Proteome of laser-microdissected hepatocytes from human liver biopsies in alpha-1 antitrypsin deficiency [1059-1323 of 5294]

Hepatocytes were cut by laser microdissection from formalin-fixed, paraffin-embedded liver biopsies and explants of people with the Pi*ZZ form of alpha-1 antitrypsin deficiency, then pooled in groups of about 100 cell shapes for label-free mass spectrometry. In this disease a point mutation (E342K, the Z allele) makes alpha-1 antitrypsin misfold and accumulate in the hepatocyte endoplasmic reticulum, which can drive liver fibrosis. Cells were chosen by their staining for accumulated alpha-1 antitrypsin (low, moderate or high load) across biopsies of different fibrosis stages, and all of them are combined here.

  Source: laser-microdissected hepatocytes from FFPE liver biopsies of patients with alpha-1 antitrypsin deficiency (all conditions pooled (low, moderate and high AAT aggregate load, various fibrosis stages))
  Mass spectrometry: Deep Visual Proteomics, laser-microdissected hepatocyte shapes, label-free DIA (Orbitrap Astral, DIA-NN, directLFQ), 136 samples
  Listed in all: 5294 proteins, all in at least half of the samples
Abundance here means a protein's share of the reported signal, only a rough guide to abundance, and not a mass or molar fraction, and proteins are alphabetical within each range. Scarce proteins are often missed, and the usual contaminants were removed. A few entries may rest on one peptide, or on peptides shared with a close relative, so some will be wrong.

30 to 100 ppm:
  Iron-sulfur clusters transporter ABCB7, mitochondrial (ABCB7) [O75027]
  ATP-binding cassette sub-family C member 6 (ABCC6) [O95255]
  Palmitoyl-protein thioesterase ABHD10, mitochondrial (ABHD10) [Q9NUJ1]
  Long-chain specific acyl-CoA dehydrogenase, mitochondrial (ACADL) [P28330]
  Malonate--CoA ligase ACSF3, mitochondrial (ACSF3) [Q4G176]
  Acetyl-coenzyme A synthetase, cytoplasmic (ACSS2) [Q9NR19]
  Afadin (AFDN) [P55196]
  Agrin (AGRN) [O00468]
  Adenylate kinase isoenzyme 1 (AK1) [P00568]
  Aldehyde dehydrogenase family 16 member A1 (ALDH16A1) [Q8IZ83]
  Delta-1-pyrroline-5-carboxylate synthase (ALDH18A1) [P54886]
  Amine oxidase [copper-containing] 3 (AOC3) [Q16853]
  Rho GDP-dissociation inhibitor 1 (ARHGDIA) [P52565]
  ADP-ribosylation factor-like protein 1 (ARL1) [P40616]
  PRA1 family protein 3 (ARL6IP5) [O75915]
  ADP-ribosylation factor-like protein 8B (ARL8B) [Q9NVJ2]
  Armadillo repeat-containing X-linked protein 3 (ARMCX3) [Q9UH62]
  Arylsulfatase L (ARSL) [P51690]
  60 kDa lysophospholipase (ASPG) [Q86U10]
  Atlastin-3 (ATL3) [Q6DD88]
  V-type proton ATPase catalytic subunit A (ATP6V1A) [P38606]
  Methylglutaconyl-CoA hydratase, mitochondrial (AUH) [Q13825]
  Azurocidin (AZU1) [P20160]
  B-cell receptor-associated protein 31 (BCAP31) [P51572]
  Branched-chain alpha-ketoacid dehydrogenase kinase (BCKDK) [O14874]
  3'(2'),5'-bisphosphate nucleotidase 1 (BPNT1) [O95861]
  Uncharacterized bromodomain-containing protein 10 (BRD10) [Q5HYC2]
  Ester hydrolase C11orf54 (C11orf54) [Q9H0W9]
  Calumenin (CALU) [O43852]
  Adenylyl cyclase-associated protein 1 (CAP1) [Q01518]
  F-actin-capping protein subunit beta (CAPZB) [P47756]
  Cysteine--tRNA ligase, cytoplasmic (CARS1) [P49589]
  Cell cycle and apoptosis regulator protein 2 (CCAR2) [Q8N163]
  T-complex protein 1 subunit zeta-2 (CCT6B) [Q92526]
  CDK5 regulatory subunit-associated protein 3 (CDK5RAP3) [Q96JB5]
  Cofilin-1 (CFL1) [P23528]
  Cingulin-like protein 1 (CGNL1) [Q0VF96]
  Putative coiled-coil-helix-coiled-coil-helix domain-containing protein CHCHD2P9, mitochondrial (CHCHD2P9/CHCHD2) [Q5T1J5]
  CCR4-NOT transcription complex subunit 3 (CNOT3) [O75175]
  2',3'-cyclic-nucleotide 3'-phosphodiesterase (CNP) [P09543]
  Cytochrome c oxidase assembly factor 3 homolog, mitochondrial (COA3) [Q9Y2R0]
  Collagen alpha-2(IV) chain (COL4A2) [P08572]
  Atypical kinase COQ8A, mitochondrial (COQ8A) [Q8NI60]
  Cytochrome c oxidase subunit 6B1 (COX6B1) [P14854]
  Copine-1 (CPNE1) [Q99829]
  Copine-3 (CPNE3) [O75131]
  CREB3 regulatory factor (CREBRF) [Q8IUR6]
  Cytokine receptor-like factor 1 (CRLF1) [O75462]
  Exportin-2 (CSE1L) [P55060]
  Tyrosine-protein kinase CSK (CSK) [P41240]
  Casein kinase II subunit alpha (CSNK2A1) [P68400]
  Cysteine and glycine-rich protein 1 (CSRP1) [P21291]
  Catenin beta-1 (CTNNB1) [P35222]
  Src substrate cortactin (CTTN) [Q14247]
  Cullin-1 (CUL1) [Q13616]
  NADH-cytochrome b5 reductase 1 (CYB5R1) [Q9UHQ9]
  Cytoplasmic FMR1-interacting protein 1 (CYFIP1) [Q7L576]
  Cytochrome P450 2B6 (CYP2B6) [P20813]
  Cytochrome P450 4F3 (CYP4F3) [Q08477]
  D-2-hydroxyglutarate dehydrogenase, mitochondrial (D2HGDH) [Q8N465]
  Dolichyl-diphosphooligosaccharide--protein glycosyltransferase subunit DAD1 (DAD1) [P61803]
  Dephospho-CoA kinase domain-containing protein (DCAKD) [Q8WVC6]
  Dynactin subunit 1 (DCTN1) [Q14203]
  DDRGK domain-containing protein 1 (DDRGK1) [Q96HY6]
  ATP-dependent RNA helicase DDX42 (DDX42) [Q86XP3]
  Probable ATP-dependent RNA helicase DDX46 (DDX46) [Q7L014]
  2-oxoadipate dehydrogenase complex component E1 (DHTKD1) [Q96HY7]
  ATP-dependent RNA helicase DHX15 (DHX15) [O43143]
  Dihydrolipoyllysine-residue acetyltransferase component of pyruvate dehydrogenase complex, mitochondrial (DLAT) [P10515]
  Dynamin-2 (DNM2) [P50570]
  Thymidylate kinase (DTYMK) [P23919]
  Dual specificity protein phosphatase 23 (DUSP23) [Q9BVJ7]
  Dysferlin (DYSF) [O75923]
  Extracellular matrix protein 1 (ECM1) [Q16610]
  Eukaryotic translation initiation factor 3 subunit D (EIF3D) [O15371]
  Eukaryotic translation initiation factor 3 subunit F (EIF3F) [O00303]
  Eukaryotic translation initiation factor 5 (EIF5) [P55010]
  Eukaryotic translation initiation factor 5A-1 (EIF5A) [P63241]
  Epidermal growth factor receptor kinase substrate 8-like protein 2 (EPS8L2) [Q9H6S3]
  Eukaryotic peptide chain release factor subunit 1 (ETF1) [P62495]
  Exocyst complex component 5 (EXOC5) [O00471]
  Exosome complex component MTR3 (EXOSC6) [Q5RKV6]
  Coagulation factor IX (F9) [P00740]
  Protein FAM162A (FAM162A) [Q96A26]
  FERM, ARHGEF and pleckstrin domain-containing protein 1 (FARP1) [Q9Y4F1]
  Fermitin family homolog 2 (FERMT2) [Q96AC1]
  FGGY carbohydrate kinase domain-containing protein (FGGY) [Q96C11]
  Peptidyl-prolyl cis-trans isomerase FKBP4 (FKBP4) [Q02790]
  Protein flightless-1 homolog (FLII) [Q13045]
  Far upstream element-binding protein 1 (FUBP1) [Q96AE4]
  Ras GTPase-activating protein-binding protein 1 (G3BP1) [Q13283]
  UDP-glucose 4-epimerase (GALE) [Q14376]
  Glycine--tRNA ligase (GARS1) [P41250]
  Cytosolic beta-glucosidase (GBA3) [Q9H227]
  GTP cyclohydrolase 1 feedback regulatory protein (GCHFR) [P30047]
  GDP-L-fucose synthase (GFUS) [Q13630]
  Glutaredoxin-1 (GLRX) [P35754]
  Glutaredoxin-3 (GLRX3) [O76003]
  Glycerate kinase (GLYCTK) [Q8IVS8]
  Bifunctional UDP-N-acetylglucosamine 2-epimerase/N-acetylmannosamine kinase (GNE) [Q9Y223]
  Gephyrin (GPHN) [Q9NQX3]
  Glutathione peroxidase 1 (GPX1) [P07203]
  GRAM domain-containing protein 4 (GRAMD4) [Q6IC98]
  Gasdermin-A (GSDMA) [Q96QA5]
  Glutathione S-transferase P (GSTP1) [P09211]
  Histone H1.5 (H1-5) [P16401]
  Histone H2A type 2-C (H2AC20/H2AC18) [Q16777]
  2-Hydroxyacid oxidase 2 (HAO2) [Q9NYQ3]
  Histidine--tRNA ligase, cytoplasmic (HARS1) [P12081]
  Protein deacetylase HDAC6 (HDAC6) [Q9UBN7]
  Heme-binding protein 1 (HEBP1) [Q9NRV9]
  4-hydroxy-2-oxoglutarate aldolase, mitochondrial (HOGA1) [Q86XE5]
  Putative heat shock protein HSP 90-beta 2 (HSP90AB2P) [Q58FF8]
  Heat shock 70 kDa protein 4 (HSPA4) [P34932]
  Protein HTATIP2 (HTATIP2) [Q9BUP3]
  Immunoglobulin heavy constant gamma 2 (IGHG2) [P01859]
  Probable non-functional immunoglobulin kappa variable 3-7 (IGKV3-7/IGKV3D-7/IGKV3-15) [A0A075B6H7]
  Inosine-5'-monophosphate dehydrogenase 2 (IMPDH2) [P12268]
  Insulin receptor (INSR) [P06213]
  Integrin beta-1 (ITGB1) [P05556]
  Lysine--tRNA ligase (KARS1) [Q15046]
  Histone acetyltransferase KAT7 (KAT7) [O95251]
  Kinesin-like protein KIF13B (KIF13B) [Q9NQT8]
  Keratin, type I cytoskeletal 19 (KRT19) [P08727]
  Kynureninase (KYNU) [Q16719]
  L-2-hydroxyglutarate dehydrogenase, mitochondrial (L2HGDH) [Q9H9P8]
  Serine beta-lactamase-like protein LACTB, mitochondrial (LACTB) [P83111]
  Laminin subunit alpha-5 (LAMA5) [O15230]
  Lysosome-associated membrane glycoprotein 1 (LAMP1) [P11279]
  Leucine--tRNA ligase, cytoplasmic (LARS1) [Q9P2J5]
  Lamin-B2 (LMNB2) [Q03252]
  LIM domain only protein 7 (LMO7) [Q8WWI1]
  Lipopolysaccharide-responsive and beige-like anchor protein (LRBA) [P50851]
  Leucine-rich repeat-containing protein 40 (LRRC40) [Q9H9A6]
  Lactotransferrin (LTF) [P02788]
  Core histone macro-H2A.1 (MACROH2A1) [O75367]
  Methionine--tRNA ligase, cytoplasmic (MARS1) [P56192]
  S-adenosylmethionine synthase isoform type-2 (MAT2A) [P31153]
  DNA replication licensing factor MCM7 (MCM7) [P33993]
  Microsomal glutathione S-transferase 1 (MGST1) [P10620]
  Serine/threonine-protein kinase mTOR (MTOR) [P42345]
  Mucin-like protein 1 (MUCL1) [Q96DR8]
  Myb-binding protein 1A (MYBBP1A) [Q9BQG0]
  Myeloid-derived growth factor (MYDGF) [Q969H8]
  Myosin-IIIb (MYO3B) [Q8WXR4]
  N-acetyl-D-glucosamine kinase (NAGK) [Q9UJ70]
  Alpha-N-acetylglucosaminidase (NAGLU) [P54802]
  N-acetylglutamate synthase, mitochondrial (NAGS) [Q8N159]
  ATP-dependent (S)-NAD(P)H-hydrate dehydratase (NAXD) [Q8IW45]
  BOS complex subunit NCLN (NCLN) [Q969V3]
  NADH dehydrogenase [ubiquinone] 1 beta subcomplex subunit 10 (NDUFB10) [O96000]
  Deaminated glutathione amidase (NIT1) [Q86X76]
  Neurolysin, mitochondrial (NLN) [Q9BYT8]
  RNA cytosine C(5)-methyltransferase NSUN2 (NSUN2) [Q08J23]
  U8 snoRNA-decapping enzyme (NUDT16) [Q96DE0]
  Nuclear pore complex protein Nup93 (NUP93) [Q8N1F7]
  Ornithine aminotransferase, mitochondrial (OAT) [P04181]
  2-oxoglutarate dehydrogenase-like, mitochondrial (OGDHL) [Q9ULD0]
  Ubiquitin thioesterase OTUB1 (OTUB1) [Q96FW1]
  Polyadenylate-binding protein 4 (PABPC4) [Q13310]
  Polyadenylate-binding protein 2 (PABPN1) [Q86U42]
  Platelet-activating factor acetylhydrolase IB subunit beta (PAFAH1B1) [P43034]
  Bifunctional 3'-phosphoadenosine 5'-phosphosulfate synthase 2 (PAPSS2) [O95340]
  Pre-B-cell leukemia transcription factor-interacting protein 1 (PBXIP1) [Q96AQ6]
  Pterin-4-alpha-carbinolamine dehydratase (PCBD1) [P61457]
  Choline-phosphate cytidylyltransferase A (PCYT1A) [P49585]
  Pyruvate dehydrogenase E1 component subunit alpha, somatic form, mitochondrial (PDHA1) [P08559]
  Pyruvate dehydrogenase E1 component subunit beta, mitochondrial (PDHB) [P11177]
  Pyruvate dehydrogenase protein X component, mitochondrial (PDHX) [O00330]
  PDZ and LIM domain protein 1 (PDLIM1) [O00151]
  Na(+)/H(+) exchange regulatory cofactor NHE-RF3 (PDZK1) [Q5T2W1]
  Serine/threonine-protein phosphatase PGAM5, mitochondrial (PGAM5) [Q96HS1]
  Phosphoacetylglucosamine mutase (PGM3) [O95394]
  Phosphorylase b kinase regulatory subunit alpha, liver isoform (PHKA2) [P46019]
  Phosphorylase b kinase gamma catalytic chain, liver/testis isoform (PHKG2) [P15735]
  Phytanoyl-CoA dioxygenase, peroxisomal (PHYH) [O14832]
  E3 SUMO-protein ligase PIAS4 (PIAS4) [Q8N2W9]
  Phosphoinositide 3-kinase adapter protein 1 (PIK3AP1) [Q6ZUJ8]
  Presequence protease, mitochondrial (PITRM1) [Q5JRX3]
  Plakophilin-2 (PKP2) [Q99959]
  Mitochondrial-processing peptidase subunit alpha (PMPCA) [Q10713]
  Serum paraoxonase/arylesterase 2 (PON2) [Q15165]
  Serine/threonine-protein phosphatase PP1-alpha catalytic subunit (PPP1CA) [P62136]
  Protein phosphatase 1 regulatory subunit 7 (PPP1R7) [Q15435]
  Serine/threonine-protein phosphatase 2A catalytic subunit beta isoform (PPP2CB/PPP2CA) [P62714]
  Protein phosphatase 3 catalytic subunit alpha (PPP3CA) [Q08209]
  Prolargin (PRELP) [P51888]
  Hydroxyproline dehydrogenase (PRODH2) [Q9UF12]
  Proteasome subunit beta type-7 (PSMB7) [Q99436]
  Proteasome subunit beta type-8 (PSMB8) [P28062]
  26S proteasome non-ATPase regulatory subunit 12 (PSMD12) [O00232]
  26S proteasome non-ATPase regulatory subunit 13 (PSMD13) [Q9UNM6]
  26S proteasome non-ATPase regulatory subunit 5 (PSMD5) [Q16401]
  26S proteasome non-ATPase regulatory subunit 7 (PSMD7) [P51665]
  26S proteasome non-ATPase regulatory subunit 8 (PSMD8) [P48556]
  Transcriptional activator protein Pur-alpha (PURA) [Q00577]
  Ras-related protein Rab-18 (RAB18) [Q9NP72]
  Ras-related protein Rab-21 (RAB21) [Q9UL25]
  Ras-related protein Rab-5B (RAB5B) [P61020]
  Ras-related protein Rab-6A (RAB6A) [P20340]
  Reticulophagy regulator 2 (RETREG2) [Q8NC44]
  All-trans-retinol 13,14-reductase (RETSAT) [Q6NUM9]
  RNA-binding protein RO60 (RO60) [P10155]
  Replication protein A 70 kDa DNA-binding subunit (RPA1) [P27694]
  Regulation of nuclear pre-mRNA domain-containing protein 1B (RPRD1B) [Q9NQG5]
  Small ribosomal subunit protein eS12 (RPS12) [P25398]
  Small ribosomal subunit protein eS27 (RPS27) [P42677]
  RuvB-like 1 (RUVBL1) [Q9Y265]
  RuvB-like 2 (RUVBL2) [Q9Y230]
  Protein S100-A14 (S100A14) [Q9HCY8]
  Phosphatidylinositol-3-phosphatase SAC1 (SACM1L) [Q9NTJ5]
  Deoxynucleoside triphosphate triphosphohydrolase SAMHD1 (SAMHD1) [Q9Y3Z3]
  Thialysine N-epsilon-acetyltransferase (SAT2) [Q96F10]
  Protein scribble homolog (SCRIB) [Q14160]
  Protein-associating with the carboxyl-terminal domain of ezrin (SCYL3) [Q8IZE3]
  Protein transport protein Sec16A (SEC16A) [O15027]
  Protein transport protein Sec24A (SEC24A) [O95486]
  Protein transport protein Sec24D (SEC24D) [O94855]
  Protein adenylyltransferase SelO, mitochondrial (SELENOO) [Q9BVL4]
  Septin-11 (SEPTIN11) [Q9NVA2]
  Septin-2 (SEPTIN2) [Q15019]
  Septin-7 (SEPTIN7) [Q16181]
  Serpin A12 (SERPINA12) [Q8IW75]
  Serpin B6 (SERPINB6) [P35237]
  Serpin H1 (SERPINH1) [P50454]
  Protein SET (SET) [Q01105]
  Histone-lysine N-methyltransferase SETD5 (SETD5) [Q9C0A6]
  Splicing factor 3B subunit 1 (SF3B1) [O75533]
  Sialate O-acetylesterase (SIAE) [Q9HAT2]
  NAD-dependent protein deacetylase sirtuin-3, mitochondrial (SIRT3) [Q9NTG7]
  Mitochondrial glutamate carrier 2 (SLC25A18) [Q9H1K4]
  Mitochondrial carnitine/acylcarnitine carrier protein (SLC25A20) [O43772]
  WD40 repeat-containing protein SMU1 (SMU1) [Q2TAY7]
  U2 small nuclear ribonucleoprotein A' (SNRPA1) [P09661]
  Small nuclear ribonucleoprotein Sm D1 (SNRPD1) [P62314]
  NHP2-like protein 1 (SNU13) [P55769]
  Sorting nexin-1 (SNX1) [Q13596]
  Sorting nexin-2 (SNX2) [O60749]
  Sorbin and SH3 domain-containing protein 1 (SORBS1) [Q9BX66]
  Signal recognition particle 14 kDa protein (SRP14) [P37108]
  Serine/arginine repetitive matrix protein 2 (SRRM2) [Q9UQ35]
  Lupus La protein (SSB) [P05455]
  Signal transducer and activator of transcription 3 (STAT3) [P40763]
  Metalloreductase STEAP3 (STEAP3) [Q658P3]
  Dolichyl-diphosphooligosaccharide--protein glycosyltransferase subunit STT3B (STT3B) [Q8TCJ2]
  Sulfite oxidase, mitochondrial (SUOX) [P51687]
  TAR DNA-binding protein 43 (TARDBP) [Q13148]
  Threonine--tRNA ligase, mitochondrial (TARS2) [Q9BW92]
  Thimet oligopeptidase (THOP1) [P52888]
  Rho guanine nucleotide exchange factor TIAM1 (TIAM1) [Q13009]
  Tight junction protein 1 (TJP1) [Q07157]
  Transmembrane protein 43 (TMEM43) [Q9BTV4]
  Lamina-associated polypeptide 2, isoforms beta/gamma (TMPO) [P42167]
  Thioredoxin-related transmembrane protein 1 (TMX1) [Q9H3N1]
  Tensin-1 (TNS1) [Q9HBL0]
  Toll-interacting protein (TOLLIP) [Q9H0E2]
  Torsin-1A-interacting protein 1 (TOR1AIP1) [Q5JTV8]
  Thioredoxin (TXN) [P10599]
  Ubiquitin-conjugating enzyme E2 variant 2 (UBE2V2) [Q15819]
  Ubiquitin-fold modifier 1 (UFM1) [P61960]
  Regulator of nonsense transcripts 1 (UPF1) [Q92900]
  Ubiquitin carboxyl-terminal hydrolase 14 (USP14) [P54578]
  Ubiquitin carboxyl-terminal hydrolase 9X (USP9X) [Q93008]
  Xaa-Pro aminopeptidase 3 (XPNPEP3) [Q9NQH7]
  Exportin-1 (XPO1) [O14980]